== Rhomboid-like protease (PF3D7_0506900), Plasmodium falciparum [Q8I433] ==

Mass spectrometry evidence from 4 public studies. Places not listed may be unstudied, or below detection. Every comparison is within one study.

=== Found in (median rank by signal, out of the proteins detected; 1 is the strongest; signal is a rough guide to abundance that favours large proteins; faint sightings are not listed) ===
- cultured cells (Plasmodium falciparum with Homo sapiens); rank 530 of 2500 (1 study)
- cultured cells; rank 750 of 3800 (2 studies, 730 to 780)
- gametocytes; rank 850 of 4300 (1 study)
- asexual blood stage (Plasmodium falciparum with Homo sapiens); rank 2600 of 5900 (1 study)